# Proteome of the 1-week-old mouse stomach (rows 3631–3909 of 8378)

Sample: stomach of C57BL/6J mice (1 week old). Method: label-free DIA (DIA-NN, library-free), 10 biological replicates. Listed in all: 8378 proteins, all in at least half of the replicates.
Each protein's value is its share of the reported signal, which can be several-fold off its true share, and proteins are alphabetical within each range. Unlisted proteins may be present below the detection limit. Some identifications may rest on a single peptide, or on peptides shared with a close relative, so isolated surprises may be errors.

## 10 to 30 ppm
* Abcf3 (ATP-binding cassette sub-family F member 3)
* Abr (Active breakpoint cluster region-related protein)
* Acsf3 (Malonate--CoA ligase ACSF3, mitochondrial)
* Acss2 (Acetyl-coenzyme A synthetase, cytoplasmic)
* Adnp (Activity-dependent neuroprotector homeobox protein)
* Agpat1 (1-acyl-sn-glycerol-3-phosphate acyltransferase alpha)
* Aldh1l2 (Mitochondrial 10-formyltetrahydrofolate dehydrogenase)
* Aldoc (Fructose-bisphosphate aldolase C)
* Ankmy2 (Ankyrin repeat and MYND domain-containing protein 2)
* Ano10 (Anoctamin-10)
* Ano6 (Anoctamin-6)
* Anxa9 (Annexin A9)
* App (Amyloid-beta precursor protein)
* Appl2 (DCC-interacting protein 13-beta)
* Arf1 (ADP-ribosylation factor 1)
* Arfgap1 (ADP-ribosylation factor GTPase-activating protein 1)
* Arhgdib (Rho GDP-dissociation inhibitor 2)
* Armc1 (Armadillo repeat-containing protein 1)
* Aspscr1 (Tether containing UBX domain for GLUT4)
* Asrgl1 (Isoaspartyl peptidase/L-asparaginase)
* Asxl1 (Polycomb group protein ASXL1)
* Atp1b2 (Sodium/potassium-transporting ATPase subunit beta-2)
* Awat1 (Acyl-CoA wax alcohol acyltransferase 1)
* Babam2 (BRISC and BRCA1-A complex member 2)
* Bcas1 (Breast carcinoma-amplified sequence 1 homolog)
* Cand2 (Cullin-associated NEDD8-dissociated protein 2)
* Ccdc18 (Coiled-coil domain-containing protein 18)
* Ccdc9 (Coiled-coil domain-containing protein 9)
* Ccdc93 (Coiled-coil domain-containing protein 93)
* Ccnk (Cyclin-K)
* Cd200 (OX-2 membrane glycoprotein)
* Cdc73 (Parafibromin)
* Cenpa (Histone H3-like centromeric protein A)
* Chordc1 (Cysteine and histidine-rich domain-containing protein 1)
* Clip2 (CAP-Gly domain-containing linker protein 2)
* Cntnap2 (Contactin-associated protein-like 2)
* Col20a1 (Collagen alpha-1(XX) chain)
* Col6a6 (Collagen alpha-6(VI) chain)
* Commd4 (COMM domain-containing protein 4)
* Ctdp1 (RNA polymerase II subunit A C-terminal domain phosphatase)
* Ctdsp1 (Carboxy-terminal domain RNA polymerase II polypeptide A small phosphatase 1)
* Cwc22 (Pre-mRNA-splicing factor CWC22 homolog)
* Cyp4f39 (Cytochrome P450, family 4, subfamily f, polypeptide 39)
* Dab2ip (Disabled homolog 2-interacting protein)
* Ddc (Aromatic-L-amino-acid decarboxylase)
* Ddx18 (ATP-dependent RNA helicase DDX18)
* Ddx3y (ATP-dependent RNA helicase DDX3Y)
* Defb14 (Beta-defensin 14)
* Deptor (DEP domain-containing mTOR-interacting protein)
* Dera (Deoxyribose-phosphate aldolase)
* Dhx29 (ATP-dependent RNA helicase DHX29)
* Dip2b (Disco-interacting protein 2 homolog B)
* Dis3l2 (DIS3-like exonuclease 2)
* Dnajc19 (Mitochondrial import inner membrane translocase subunit TIM14)
* Dock9 (Dedicator of cytokinesis protein 9)
* Dsg1b (Desmoglein-1-beta)
* Dus3l (tRNA-dihydrouridine(47) synthase [NAD(P)(+)]-like)
* Dusp23 (Dual specificity protein phosphatase 23)
* Elac2 (Zinc phosphodiesterase ELAC protein 2)
* Elmo1 (Engulfment and cell motility protein 1)
* Entpd5 (Ectonucleoside triphosphate diphosphohydrolase 5)
* Eri3 (ERI1 exoribonuclease 3)
* Exoc1 (Exocyst complex component 1)
* Exoc3 (Exocyst complex component 3)
* Exoc4 (Exocyst complex component 4)
* Exosc6 (Exosome complex component MTR3)
* Fam107b (Protein FAM107B)
* Fam114a2 (Protein FAM114A2)
* Fam20b (Glycosaminoglycan xylosylkinase)
* Fam3a (Protein FAM3A)
* Fcsk (L-fucose kinase)
* Fdxr (NADPH:adrenodoxin oxidoreductase, mitochondrial)
* Fmr1 (Fragile X messenger ribonucleoprotein 1)
* Fn3krp (Ketosamine-3-kinase)
* Fnbp1l (Formin-binding protein 1-like)
* Foxk1 (Forkhead box protein K1)
* Fxr2 (RNA-binding protein FXR2)
* Gabpa (GA-binding protein alpha chain)
* Galnt1 (Polypeptide N-acetylgalactosaminyltransferase 1)
* Gid8 (Glucose-induced degradation protein 8 homolog)
* Gk (Glycerol kinase)
* Gkn3 (Gastrokine-3)
* Gm14151 (Predicted gene 14147)
* Gng11 (Guanine nucleotide-binding protein G(I)/G(S)/G(O) subunit gamma-11)
* Gorasp1 (Golgi reassembly-stacking protein 1)
* Gosr2 (Golgi SNAP receptor complex member 2)
* Gpaa1 (GPI-anchor transamidase component GPAA1)
* Gria2 (Glutamate receptor 2)
* Grp (Gastrin-releasing peptide)
* Gsk3a (Glycogen synthase kinase-3 alpha)
* Gtf3c4 (General transcription factor 3C polypeptide 4)
* Gtpbp4 (GTP-binding protein 4)
* H2-Ob (Histocompatibility 2, O region beta locus)
* Hacd2 (Very-long-chain (3R)-3-hydroxyacyl-CoA dehydratase 2)
* Hddc2 (5'-deoxynucleotidase HDDC2)
* Herc4 (Probable E3 ubiquitin-protein ligase HERC4)
* Hk2 (Hexokinase-2)
* Hrg (Histidine-rich glycoprotein)
* Htatip2 (Protein HTATIP2)
* Hypk (Huntingtin-interacting protein K)
* Ifi27l2b (Interferon alpha-inducible protein 27-like protein 2B)
* Igfbp5 (Insulin-like growth factor-binding protein 5)
* Igkv5-39 (Immunoglobulin kappa variable 5-39)
* Igkv8-30 (Immunoglobulin kappa chain variable 8-30)
* Il1rn (Interleukin-1 receptor antagonist protein)
* Insr (Insulin receptor)
* Irf3 (Interferon regulatory factor 3)
* Itih1 (Inter-alpha-trypsin inhibitor heavy chain H1)
* Itih3 (Inter-alpha-trypsin inhibitor heavy chain H3)
* Jagn1 (Protein jagunal homolog 1)
* Klk14 (Kallikrein-14)
* Klk5 (Kallikrein c)
* Krt23 (Keratin, type I cytoskeletal 23)
* Lars2 (Probable leucine--tRNA ligase, mitochondrial)
* Lgalsl (Galectin-related protein)
* Lmcd1 (LIM and cysteine-rich domains protein 1)
* Lrrc38 (Leucine-rich repeat-containing protein 38)
* Luzp1 (Leucine zipper protein 1)
* Lyve1 (Lymphatic vessel endothelial hyaluronic acid receptor 1)
* Matn2 (Matrilin-2)
* Mcat (Malonyl-CoA-acyl carrier protein transacylase, mitochondrial)
* Mink1 (Misshapen-like kinase 1)
* Minpp1 (Multiple inositol polyphosphate phosphatase 1)
* Mms19 (MMS19 nucleotide excision repair protein homolog)
* Mrpl14 (Large ribosomal subunit protein uL14m)
* Mrpl19 (Large ribosomal subunit protein bL19m)
* Mrpl23 (Large ribosomal subunit protein uL23m)
* Mrpl24 (Large ribosomal subunit protein uL24m)
* Mrpl44 (Large ribosomal subunit protein mL44)
* Mrpl46 (Large ribosomal subunit protein mL46)
* Mrpl49 (Large ribosomal subunit protein mL49)
* Mrps24 (Small ribosomal subunit protein uS3m)
* Mrps26 (Small ribosomal subunit protein mS26)
* Mrps31 (Small ribosomal subunit protein mS31)
* Mtfr1l (Mitochondrial fission regulator 1-like)
* Mtmr2 (Phosphatidylinositol-3,5-bisphosphate 3-phosphatase MTMR2)
* Mtmr9 (Myotubularin-related protein 9)
* Mtor (Serine/threonine-protein kinase mTOR)
* Mustn1 (Musculoskeletal embryonic nuclear protein 1)
* Mvd (Diphosphomevalonate decarboxylase)
* Nccrp1 (F-box only protein 50)
* Nectin2 (Nectin-2)
* Nefl (Neurofilament light polypeptide)
* Nelfb (Negative elongation factor B)
* Nelfcd (Negative elongation factor D)
* Nfia (Nuclear factor 1 A-type)
* Nfkb1 (Nuclear factor NF-kappa-B p105 subunit)
* Nfyc (Nuclear transcription factor Y subunit gamma)
* Ngly1 (Peptide-N(4)-(N-acetyl-beta-glucosaminyl)asparagine amidase)
* Nhsl2 (NHS-like protein 2)
* Nisch (Nischarin)
* Nos1 (Nitric oxide synthase 1)
* Nqo2 (Ribosyldihydronicotinamide dehydrogenase [quinone])
* Nrbp2 (Nuclear receptor-binding protein 2)
* Nudt19 (Acyl-coenzyme A diphosphatase NUDT19)
* Nudt4 (Diphosphoinositol polyphosphate phosphohydrolase 2)
* Nudt9 (ADP-ribose pyrophosphatase, mitochondrial)
* Nup210 (Nuclear pore membrane glycoprotein 210)
* Nup35 (Nucleoporin NUP35)
* Nup37 (Nucleoporin Nup37)
* Odr4 (Protein odr-4 homolog)
* Ormdl2 (ORM1-like protein 2)
* Osbpl1a (Oxysterol-binding protein-related protein 1)
* Osbpl3 (Oxysterol-binding protein-related protein 3)
* Pacs1 (Phosphofurin acidic cluster sorting protein 1)
* Pard6b (Partitioning defective 6 homolog beta)
* Pcdh7 (Protocadherin 7)
* Pdcl (Phosducin-like protein)
* Pde6d (Retinal rod rhodopsin-sensitive cGMP 3',5'-cyclic phosphodiesterase subunit delta)
* Phf2 (Lysine-specific demethylase PHF2)
* Pip4k2b (Phosphatidylinositol 5-phosphate 4-kinase type-2 beta)
* Pip5k1c (Phosphatidylinositol 4-phosphate 5-kinase type-1 gamma)
* Plaat3 (Phospholipase A and acyltransferase 3)
* Plin2 (Perilipin-2)
* Pltp (Phospholipid transfer protein)
* Plxdc2 (Plexin domain-containing protein 2)
* Pmvk (Phosphomevalonate kinase)
* Poglut2 (Protein O-glucosyltransferase 2)
* Poldip3 (Polymerase delta-interacting protein 3)
* Polr2i (DNA-directed RNA polymerase II subunit RPB9)
* Popdc2 (Popeye domain-containing protein 2)
* Ppcs (Phosphopantothenate--cysteine ligase)
* Ppp1r13l (RelA-associated inhibitor)
* Ppp2cb (Serine/threonine-protein phosphatase 2A catalytic subunit beta isoform)
* Ppp3cb (Serine/threonine-protein phosphatase 2B catalytic subunit beta isoform)
* Ppp4r3a (Serine/threonine-protein phosphatase 4 regulatory subunit 3A)
* Ppt2 (Lysosomal thioesterase PPT2)
* Prnp (Major prion protein)
* Psen1 (Presenilin-1)
* Psmb10 (Proteasome subunit beta type-10)
* Ptdss1 (Phosphatidylserine synthase 1)
* Pten (Phosphatidylinositol 3,4,5-trisphosphate 3-phosphatase and dual-specificity protein phosphatase PTEN)
* Pum2 (Pumilio homolog 2)
* Q8WUR0 (Protein C19orf12 homolog)
* Qrich1 (Transcriptional regulator QRICH1)
* Rab12 (Ras-related protein Rab-12)
* Rab3gap2 (Rab3 GTPase-activating protein non-catalytic subunit)
* Rab4b (Ras-related protein Rab-4B)
* Rad50 (DNA repair protein RAD50)
* Rai14 (Ankycorbin)
* Rbm42 (RNA-binding protein 42)
* Rcor1 (REST corepressor 1)
* Recql5 (ATP-dependent DNA helicase Q5)
* Rev1 (DNA repair protein REV1)
* Rhot2 (Mitochondrial Rho GTPase 2)
* Rp2 (Protein XRP2)
* Rptn (Repetin)
* Rwdd4 (RWD domain-containing protein 4)
* Sarm1 (NAD(+) hydrolase SARM1)
* Scn3b (Sodium channel regulatory subunit beta-3)
* Scrn2 (Secernin-2)
* Sdcbp (Syntenin-1)
* Septin6 (Septin-6)
* Serhl (Serine hydrolase-like protein)
* Serpinb3b (Serine (or cysteine) peptidase inhibitor, clade B (ovalbumin), member 3B)
* Shc1 (SHC-transforming protein 1)
* Shroom3 (Protein Shroom3)
* Slain2 (SLAIN motif-containing protein 2)
* Slc15a1 (Solute carrier family 15 member 1)
* Slc25a16 (Solute carrier family 25 member 16)
* Slc2a4 (Solute carrier family 2, facilitated glucose transporter member 4)
* Slc4a2 (Anion exchange protein 2)
* Slc8a1 (Sodium/calcium exchanger 1)
* Smpd3 (Sphingomyelin phosphodiesterase 3)
* Snap25 (Synaptosomal-associated protein 25)
* Spag7 (Sperm-associated antigen 7)
* Sptbn2 (Spectrin beta chain)
* Ssbp2 (Single-stranded DNA-binding protein 2)
* Ssh3 (Protein phosphatase Slingshot homolog 3)
* Sspn (Sarcospan)
* Stab1 (Stabilin-1)
* Stat6 (Signal transducer and transcription activator 6)
* Strbp (Spermatid perinuclear RNA-binding protein)
* Strip1 (Striatin-interacting protein 1)
* Stxbp6 (Syntaxin-binding protein 6)
* Sumo3 (Small ubiquitin-related modifier 3)
* Tamalin (General receptor for phosphoinositides 1-associated scaffold protein)
* Tbcd (Tubulin-specific chaperone D)
* Tex52 (Testis-expressed protein 52)
* Tff2 (Trefoil factor 2)
* Tfip11 (Tuftelin-interacting protein 11)
* Thoc6 (THO complex subunit 6 homolog)
* Thtpa (Thiamine-triphosphatase)
* Thumpd3 (tRNA (guanine(6)-N(2))-methyltransferase THUMP3)
* Tmbim6 (Bax inhibitor 1)
* Tmem165 (Putative divalent cation/proton antiporter TMEM165)
* Tmem97 (Sigma intracellular receptor 2)
* Tnfaip8 (Tumor necrosis factor alpha-induced protein 8)
* Tor1b (Torsin-1B)
* Tpmt (Thiopurine S-methyltransferase)
* Trappc6b (Trafficking protein particle complex subunit 6B)
* Triobp (TRIO and F-actin-binding protein)
* Trip11 (Thyroid hormone receptor interactor 11)
* Trir (Telomerase RNA component interacting RNase)
* Trmt5 (tRNA (guanine(37)-N(1))-methyltransferase)
* Tspan31 (Tetraspanin-31)
* Ttc39b (Tetratricopeptide repeat protein 39B)
* Tubb4a (Tubulin beta-4A chain)
* Txndc9 (Thioredoxin domain-containing protein 9)
* Uba5 (Ubiquitin-like modifier-activating enzyme 5)
* Ube2v1 (Ubiquitin-conjugating enzyme E2 variant 1)
* Unc119b (Protein unc-119 homolog B)
* Usp3 (Ubiquitin carboxyl-terminal hydrolase 3)
* Vamp7 (Vesicle-associated membrane protein 7)
* Vezf1 (Vascular endothelial zinc finger 1)
* Vps13c (Intermembrane lipid transfer protein VPS13C)
* Vti1a (Vesicle transport through interaction with t-SNAREs homolog 1A)
* Wdr26 (WD repeat-containing protein 26)
* Wdr43 (WD repeat-containing protein 43)
* Wipi1 (WD repeat domain phosphoinositide-interacting protein 1)
* Xrcc3 (DNA repair protein XRCC3)
* Yif1b (Protein YIF1B)
* Yipf3 (Protein YIPF3)
* Yme1l1 (ATP-dependent zinc metalloprotease YME1L1)
* Zc2hc1a (Zinc finger C2HC domain-containing protein 1A)
* Zfpl1 (Zinc finger protein-like 1)
* Zg16 (Zymogen granule membrane protein 16)
* Znf326 (DBIRD complex subunit ZNF326)
* Zpr1 (Zinc finger protein ZPR1)